## ITIH2 – Inter-alpha-trypsin inhibitor heavy chain 2, Sparus aurata

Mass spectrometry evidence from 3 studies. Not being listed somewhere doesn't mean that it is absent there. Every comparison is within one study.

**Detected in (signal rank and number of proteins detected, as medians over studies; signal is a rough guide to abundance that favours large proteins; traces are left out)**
liver | no. 800 of 1600 (1 study)
skin mucus | no. 1900 of 3000 (1 study)

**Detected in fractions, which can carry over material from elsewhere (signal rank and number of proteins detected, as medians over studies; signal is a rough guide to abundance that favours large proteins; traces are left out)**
blood plasma, depleted of abundant proteins | no. 30 of 210 (1 study)
blood plasma, depleted of abundant proteins (Sparus aurata with Sparicotyle chrysophrii) | no. 36 of 210 (1 study)